Proteome differences between human HCT116 and HCT15 colon cancer cells [1-134 of 1612]

This compares two human colorectal cancer cell lines under the same culture conditions with albumin vehicle. The study characterises HCT116 as mesenchymal-like and HCT15 as epithelial-like. Both lines are known to carry mismatch-repair defects, but in different genes.

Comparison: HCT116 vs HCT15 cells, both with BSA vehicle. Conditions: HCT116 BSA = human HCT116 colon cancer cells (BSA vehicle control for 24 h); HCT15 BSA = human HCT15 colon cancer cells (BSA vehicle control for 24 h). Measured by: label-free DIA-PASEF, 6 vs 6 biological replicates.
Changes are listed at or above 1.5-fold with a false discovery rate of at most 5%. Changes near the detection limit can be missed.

Of 5477 proteins compared, 864 were higher and 748 lower in “HCT116 BSA” than in “HCT15 BSA”.

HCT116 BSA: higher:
{"gene": "CKB", "protein id": "P12277", "protein": "Creatine kinase B-type", "factor": "64×", "consistent replicates": "3/3"}
{"gene": "AKAP12", "protein id": "Q02952", "protein": "A-kinase anchor protein 12", "factor": "36×", "consistent replicates": "6/6"}
{"gene": "CD44", "protein id": "P16070", "protein": "CD44 antigen", "factor": "23×", "consistent replicates": "6/6"}
{"gene": "CAV1", "protein id": "Q03135", "protein": "Caveolin-1", "factor": "21×", "consistent replicates": "3/3"}
{"gene": "CALD1", "protein id": "Q05682", "protein": "Caldesmon", "factor": "14×", "consistent replicates": "3/3"}
{"gene": "ISYNA1", "protein id": "Q9NPH2", "protein": "Inositol-3-phosphate synthase 1", "factor": "13×", "consistent replicates": "6/6"}
{"gene": "SERPINB5", "protein id": "P36952", "protein": "Serpin B5", "factor": "11×", "consistent replicates": "6/6"}
{"gene": "SLC16A3", "protein id": "O15427", "protein": "Monocarboxylate transporter 4", "factor": "11×", "consistent replicates": "6/6"}
{"gene": "ANXA1", "protein id": "P04083", "protein": "Annexin A1", "factor": "10×", "consistent replicates": "6/6"}
{"gene": "KITLG", "protein id": "P21583", "protein": "Kit ligand", "factor": "9.5×", "consistent replicates": "6/6"}
{"gene": "GPRC5A", "protein id": "Q8NFJ5", "protein": "Retinoic acid-induced protein 3", "factor": "9.4×", "consistent replicates": "6/6"}
{"gene": "PYGL", "protein id": "P06737", "protein": "Glycogen phosphorylase, liver form", "factor": "9.2×", "consistent replicates": "6/6"}
{"gene": "ARHGAP18", "protein id": "Q8N392", "protein": "Rho GTPase-activating protein 18", "factor": "9.2×", "consistent replicates": "6/6"}
{"gene": "HMGA2", "protein id": "P52926", "protein": "High mobility group protein HMGI-C", "factor": "8.9×", "consistent replicates": "3/3"}
{"gene": "ARHGAP29", "protein id": "Q52LW3", "protein": "Rho GTPase-activating protein 29", "factor": "8.4×", "consistent replicates": "6/6"}
{"gene": "ACSL5", "protein id": "Q9ULC5", "protein": "Long-chain-fatty-acid--CoA ligase 5", "factor": "8.4×", "consistent replicates": "6/6"}
{"gene": "DCBLD2", "protein id": "Q96PD2", "protein": "Discoidin, CUB and LCCL domain-containing protein 2", "factor": "8×", "consistent replicates": "6/6"}
{"gene": "TCF25", "protein id": "Q9BQ70", "protein": "Ribosome quality control complex subunit TCF25", "factor": "8×", "consistent replicates": "6/6"}
{"gene": "NT5E", "protein id": "P21589", "protein": "5'-nucleotidase", "factor": "7.4×", "consistent replicates": "6/6"}
{"gene": "RAB3B", "protein id": "P20337", "protein": "Ras-related protein Rab-3B", "factor": "7.4×", "consistent replicates": "6/6"}
{"gene": "CAPG", "protein id": "P40121", "protein": "Macrophage-capping protein", "factor": "7.1×", "consistent replicates": "6/6"}
{"gene": "GNAI1", "protein id": "P63096", "protein": "Guanine nucleotide-binding protein G(i) subunit alpha-1", "factor": "6.9×", "consistent replicates": "6/6"}
{"gene": "LRBA", "protein id": "P50851", "protein": "Lipopolysaccharide-responsive and beige-like anchor protein", "factor": "6.4×", "consistent replicates": "6/6"}
{"gene": "ITPRID2", "protein id": "P28290", "protein": "Protein ITPRID2", "factor": "6.2×", "consistent replicates": "6/6"}
{"gene": "ALDH1A3", "protein id": "P47895", "protein": "Retinaldehyde dehydrogenase 3", "factor": "6.1×", "consistent replicates": "6/6"}
{"gene": "CPOX", "protein id": "P36551", "protein": "Oxygen-dependent coproporphyrinogen-III oxidase, mitochondrial", "factor": "6.1×", "consistent replicates": "6/6"}
{"gene": "S100A6", "protein id": "P06703", "protein": "Protein S100-A6", "factor": "5.9×", "consistent replicates": "6/6"}
{"gene": "H1-0", "protein id": "P07305", "protein": "Histone H1.0", "factor": "5.9×", "consistent replicates": "6/6"}
{"gene": "NDRG1", "protein id": "Q92597", "protein": "Protein NDRG1", "factor": "5.9×", "consistent replicates": "6/6"}
{"gene": "STK39", "protein id": "Q9UEW8", "protein": "STE20/SPS1-related proline-alanine-rich protein kinase", "factor": "5.8×", "consistent replicates": "6/6"}
{"gene": "MAPT", "protein id": "P10636", "protein": "Microtubule-associated protein tau", "factor": "5.8×", "consistent replicates": "6/6"}
{"gene": "PRKCD", "protein id": "Q05655", "protein": "Protein kinase C delta type", "factor": "5.7×", "consistent replicates": "6/6"}
{"gene": "CAVIN1", "protein id": "Q6NZI2", "protein": "Caveolae-associated protein 1", "factor": "5.6×", "consistent replicates": "6/6"}

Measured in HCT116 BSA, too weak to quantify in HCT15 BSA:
{"gene": "S100A4", "accession": "P26447", "name": "Protein S100-A4", "replicates detected": "6/6"}
{"gene": "MAGEB2", "accession": "O15479", "name": "Melanoma-associated antigen B2", "replicates detected": "6/6"}
{"gene": "RBP7", "accession": "Q96R05", "name": "Retinoid-binding protein 7", "replicates detected": "6/6"}
{"gene": "GTF2I", "accession": "P78347", "name": "General transcription factor II-I", "replicates detected": "6/6"}
{"gene": "SEC31A", "accession": "O94979", "name": "Protein transport protein Sec31A", "replicates detected": "6/6"}
{"gene": "MSH6", "accession": "P52701", "name": "DNA mismatch repair protein Msh6", "replicates detected": "6/6"}
{"gene": "AKR1B1", "accession": "P15121", "name": "Aldo-keto reductase family 1 member B1", "replicates detected": "6/6"}
{"gene": "SLC38A5", "accession": "Q8WUX1", "name": "Sodium-coupled neutral amino acid transporter 5", "replicates detected": "6/6"}
{"gene": "S100A2", "accession": "P29034", "name": "Protein S100-A2", "replicates detected": "6/6"}
{"gene": "RBP1", "accession": "P09455", "name": "Retinol-binding protein 1", "replicates detected": "6/6"}
{"gene": "GSDME", "accession": "O60443", "name": "Gasdermin-E", "replicates detected": "6/6"}
{"gene": "TGM2", "accession": "P21980", "name": "Protein-glutamine gamma-glutamyltransferase 2", "replicates detected": "6/6"}
{"gene": "MCAM", "accession": "P43121", "name": "Cell surface glycoprotein MUC18", "replicates detected": "6/6"}
{"gene": "CD109", "accession": "Q6YHK3", "name": "CD109 antigen", "replicates detected": "6/6"}
{"gene": "PTPRE", "accession": "P23469", "name": "Receptor-type tyrosine-protein phosphatase epsilon", "replicates detected": "6/6"}
{"gene": "FLNC", "accession": "Q14315", "name": "Filamin-C", "replicates detected": "6/6"}
{"gene": "MAOA", "accession": "P21397", "name": "Amine oxidase [flavin-containing] A", "replicates detected": "5/6"}
{"gene": "CPS1", "accession": "P31327", "name": "Carbamoyl-phosphate synthase [ammonia], mitochondrial", "replicates detected": "6/6"}
{"gene": "KRT7", "accession": "P08729", "name": "Keratin, type II cytoskeletal 7", "replicates detected": "6/6"}
{"gene": "SMARCA1", "accession": "P28370", "name": "SWI/SNF-related matrix-associated actin-dependent regulator of chromatin subfamily A member 1", "replicates detected": "6/6"}
{"gene": "DNAJA4", "accession": "Q8WW22", "name": "DnaJ homolog subfamily A member 4", "replicates detected": "6/6"}
{"gene": "DEF6", "accession": "Q9H4E7", "name": "Differentially expressed in FDCP 6 homolog", "replicates detected": "6/6"}
{"gene": "ZDHHC13", "accession": "Q8IUH4", "name": "Palmitoyltransferase ZDHHC13", "replicates detected": "6/6"}
{"gene": "FERMT2", "accession": "Q96AC1", "name": "Fermitin family homolog 2", "replicates detected": "6/6"}
{"gene": "CALB2", "accession": "P22676", "name": "Calretinin", "replicates detected": "6/6"}
{"gene": "CPNE7", "accession": "Q9UBL6", "name": "Copine-7", "replicates detected": "6/6"}
{"gene": "SYT1", "accession": "P21579", "name": "Synaptotagmin-1", "replicates detected": "6/6"}
{"gene": "CUEDC1", "accession": "Q9NWM3", "name": "CUE domain-containing protein 1", "replicates detected": "5/6"}
{"gene": "AHNAK2", "accession": "Q8IVF2", "name": "Protein AHNAK2", "replicates detected": "5/6"}
{"gene": "ARHGEF10", "accession": "O15013", "name": "Rho guanine nucleotide exchange factor 10", "replicates detected": "6/6"}
{"gene": "ESPN", "accession": "B1AK53", "name": "Espin", "replicates detected": "6/6"}
{"gene": "ERMP1", "accession": "Q7Z2K6", "name": "Endoplasmic reticulum metallopeptidase 1", "replicates detected": "6/6"}
{"gene": "DIRAS1", "accession": "O95057", "name": "GTP-binding protein Di-Ras1", "replicates detected": "6/6"}
{"gene": "HSD17B8", "accession": "Q92506", "name": "(3R)-3-hydroxyacyl-CoA dehydrogenase", "replicates detected": "6/6"}

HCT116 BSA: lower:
{"gene name": "H1-5", "accession": "P16401", "name": "Histone H1.5", "factor": "67×", "consistent replicates": "4/4"}
{"gene name": "CBR1", "accession": "P16152", "name": "Carbonyl reductase [NADPH] 1", "factor": "55×", "consistent replicates": "2/2"}
{"gene name": "ICAM1", "accession": "P05362", "name": "Intercellular adhesion molecule 1", "factor": "19×", "consistent replicates": "6/6"}
{"gene name": "CORO1A", "accession": "P31146", "name": "Coronin-1A", "factor": "14×", "consistent replicates": "6/6"}
{"gene name": "CRYBG2", "accession": "Q8N1P7", "name": "Beta/gamma crystallin domain-containing protein 2", "factor": "6.4×", "consistent replicates": "6/6"}
{"gene name": "ERO1B", "accession": "Q86YB8", "name": "ERO1-like protein beta", "factor": "6.1×", "consistent replicates": "3/3"}
{"gene name": "TNS3", "accession": "Q68CZ2", "name": "Tensin-3", "factor": "6.1×", "consistent replicates": "5/5"}
{"gene name": "ACAA2", "accession": "P42765", "name": "3-ketoacyl-CoA thiolase, mitochondrial", "factor": "6.1×", "consistent replicates": "6/6"}
{"gene name": "C6orf132", "accession": "Q5T0Z8", "name": "Uncharacterized protein C6orf132", "factor": "5.6×", "consistent replicates": "2/2"}
{"gene name": "CAB39L", "accession": "Q9H9S4", "name": "Calcium-binding protein 39-like", "factor": "5.1×", "consistent replicates": "2/2"}
{"gene name": "NCOR1", "accession": "O75376", "name": "Nuclear receptor corepressor 1", "factor": "4.9×", "consistent replicates": "2/2"}
{"gene name": "HTT", "accession": "P42858", "name": "Huntingtin", "factor": "4.9×", "consistent replicates": "6/6"}
{"gene name": "UNC13D", "accession": "Q70J99", "name": "Protein unc-13 homolog D", "factor": "4.8×", "consistent replicates": "5/5"}
{"gene name": "NFATC1", "accession": "O95644", "name": "Nuclear factor of activated T-cells, cytoplasmic 1", "factor": "4.7×", "consistent replicates": "3/3"}
{"gene name": "SATB2", "accession": "Q9UPW6", "name": "DNA-binding protein SATB2", "factor": "4.7×", "consistent replicates": "3/3"}
{"gene name": "PRXL2A", "accession": "Q9BRX8", "name": "Peroxiredoxin-like 2A", "factor": "4.7×", "consistent replicates": "5/5"}
{"gene name": "CD99", "accession": "P14209", "name": "CD99 antigen", "factor": "4.5×", "consistent replicates": "6/6"}
{"gene name": "CEMIP2", "accession": "Q9UHN6", "name": "Cell surface hyaluronidase CEMIP2", "factor": "4.5×", "consistent replicates": "6/6"}
{"gene name": "COBL", "accession": "O75128", "name": "Protein cordon-bleu", "factor": "4.5×", "consistent replicates": "5/5"}
{"gene name": "TACSTD2", "accession": "P09758", "name": "Tumor-associated calcium signal transducer 2", "factor": "4.5×", "consistent replicates": "5/5"}
{"gene name": "CDH1", "accession": "P12830", "name": "Cadherin-1", "factor": "4.4×", "consistent replicates": "6/6"}
{"gene name": "TMEM97", "accession": "Q5BJF2", "name": "Sigma intracellular receptor 2", "factor": "4.4×", "consistent replicates": "6/6"}
{"gene name": "BCAM", "accession": "P50895", "name": "Basal cell adhesion molecule", "factor": "4.2×", "consistent replicates": "6/6"}
{"gene name": "CHML", "accession": "P26374", "name": "Rab proteins geranylgeranyltransferase component A 2", "factor": "4×", "consistent replicates": "5/5"}
{"gene name": "TMEM128", "accession": "Q5BJH2", "name": "Transmembrane protein 128", "factor": "4×", "consistent replicates": "6/6"}
{"gene name": "RBM47", "accession": "A0AV96", "name": "RNA-binding protein 47", "factor": "4×", "consistent replicates": "6/6"}
{"gene name": "STAMBPL1", "accession": "Q96FJ0", "name": "AMSH-like protease", "factor": "3.9×", "consistent replicates": "3/3"}
{"gene name": "MGAT5", "accession": "Q09328", "name": "Alpha-1,6-mannosylglycoprotein 6-beta-N-acetylglucosaminyltransferase A", "factor": "3.9×", "consistent replicates": "5/5"}
{"gene name": "EPHX1", "accession": "P07099", "name": "Epoxide hydrolase 1", "factor": "3.9×", "consistent replicates": "6/6"}
{"gene name": "SLC12A2", "accession": "P55011", "name": "Solute carrier family 12 member 2", "factor": "3.8×", "consistent replicates": "6/6"}
{"gene name": "SLC9A1", "accession": "P19634", "name": "Sodium/hydrogen exchanger 1", "factor": "3.8×", "consistent replicates": "2/2"}
{"gene name": "TJP2", "accession": "Q9UDY2", "name": "Tight junction protein 2", "factor": "3.8×", "consistent replicates": "6/6"}
{"gene name": "FAT1", "accession": "Q14517", "name": "Protocadherin Fat 1", "factor": "3.7×", "consistent replicates": "6/6"}

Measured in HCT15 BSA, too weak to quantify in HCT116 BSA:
{"gene name": "GSTM3", "protein id": "P21266", "description": "Glutathione S-transferase Mu 3", "replicates detected": "6/6"}
{"gene name": "STAP2", "protein id": "Q9UGK3", "description": "Signal-transducing adaptor protein 2", "replicates detected": "6/6"}
{"gene name": "NNT", "protein id": "Q13423", "description": "NAD(P) transhydrogenase, mitochondrial", "replicates detected": "6/6"}
{"gene name": "QNG1", "protein id": "Q5T6V5", "description": "Queuosine 5'-phosphate N-glycosylase/hydrolase", "replicates detected": "6/6"}
{"gene name": "MSH3", "protein id": "P20585", "description": "DNA mismatch repair protein Msh3", "replicates detected": "6/6"}
{"gene name": "SCCPDH", "protein id": "Q8NBX0", "description": "Saccharopine dehydrogenase-like oxidoreductase", "replicates detected": "6/6"}
{"gene name": "FKBP11", "protein id": "Q9NYL4", "description": "Peptidyl-prolyl cis-trans isomerase FKBP11", "replicates detected": "6/6"}
{"gene name": "VIL1", "protein id": "P09327", "description": "Villin-1", "replicates detected": "6/6"}
{"gene name": "MLH1", "protein id": "P40692", "description": "DNA mismatch repair protein Mlh1", "replicates detected": "6/6"}
{"gene name": "PRTFDC1", "protein id": "Q9NRG1", "description": "Phosphoribosyltransferase domain-containing protein 1", "replicates detected": "6/6"}
{"gene name": "PSMB8", "protein id": "P28062", "description": "Proteasome subunit beta type-8", "replicates detected": "6/6"}
{"gene name": "OSBPL1A", "protein id": "Q9BXW6", "description": "Oxysterol-binding protein-related protein 1", "replicates detected": "6/6"}
{"gene name": "PLBD1", "protein id": "Q6P4A8", "description": "Phospholipase B-like 1", "replicates detected": "6/6"}
{"gene name": "SELENBP1", "protein id": "Q13228", "description": "Methanethiol oxidase", "replicates detected": "6/6"}
{"gene name": "NF1", "protein id": "P21359", "description": "Neurofibromin", "replicates detected": "6/6"}
{"gene name": "ACOT1", "protein id": "Q86TX2", "description": "Acyl-coenzyme A thioesterase 1", "replicates detected": "6/6"}
{"gene name": "GSTM4", "protein id": "Q03013", "description": "Glutathione S-transferase Mu 4", "replicates detected": "6/6"}
{"gene name": "OLR1", "protein id": "P78380", "description": "Oxidized low-density lipoprotein receptor 1", "replicates detected": "6/6"}
{"gene name": "STAT5B", "protein id": "P51692", "description": "Signal transducer and activator of transcription 5B", "replicates detected": "6/6"}
{"gene name": "L1RE1", "protein id": "Q9UN81", "description": "LINE-1 retrotransposable element ORF1 protein", "replicates detected": "6/6"}
{"gene name": "NCR3LG1", "protein id": "Q68D85", "description": "Natural cytotoxicity triggering receptor 3 ligand 1", "replicates detected": "6/6"}
{"gene name": "QPRT", "protein id": "Q15274", "description": "Nicotinate-nucleotide pyrophosphorylase [carboxylating]", "replicates detected": "6/6"}
{"gene name": "BCL2L15", "protein id": "Q5TBC7", "description": "Bcl-2-like protein 15", "replicates detected": "6/6"}
{"gene name": "CDH17", "protein id": "Q12864", "description": "Cadherin-17", "replicates detected": "6/6"}
{"gene name": "TENM3", "protein id": "Q9P273", "description": "Teneurin-3", "replicates detected": "6/6"}
{"gene name": "GDPD3", "protein id": "Q7L5L3", "description": "Lysophospholipase D GDPD3", "replicates detected": "6/6"}
{"gene name": "ALDH1L1", "protein id": "O75891", "description": "Cytosolic 10-formyltetrahydrofolate dehydrogenase", "replicates detected": "6/6"}
{"gene name": "DGKE", "protein id": "P52429", "description": "Diacylglycerol kinase epsilon", "replicates detected": "6/6"}
{"gene name": "TLR2", "protein id": "O60603", "description": "Toll-like receptor 2", "replicates detected": "6/6"}
{"gene name": "ENC1", "protein id": "O14682", "description": "Ectoderm-neural cortex protein 1", "replicates detected": "6/6"}
{"gene name": "PMS2", "protein id": "P54278", "description": "Mismatch repair endonuclease PMS2", "replicates detected": "6/6"}
{"gene name": "ALDH3A1", "protein id": "P30838", "description": "Aldehyde dehydrogenase, dimeric NADP-preferring", "replicates detected": "6/6"}
{"gene name": "DPEP1", "protein id": "P16444", "description": "Dipeptidase 1", "replicates detected": "6/6"}
{"gene name": "MAB21L4", "protein id": "Q08AI8", "description": "Protein mab-21-like 4", "replicates detected": "6/6"}

HCT116 has far more creatine kinase B, CD44, caveolin-1, caldesmon and AKAP12. HCT15 has more of the intestinal epithelial proteins E-cadherin, villin-1, SATB2 and TACSTD2. MLH1 and MSH3 were not detected in HCT116 and MSH6 was not detected in HCT15, which matches the known mismatch-repair defects of each line; because the two lines differ genetically in many ways, not every difference reflects their EMT state.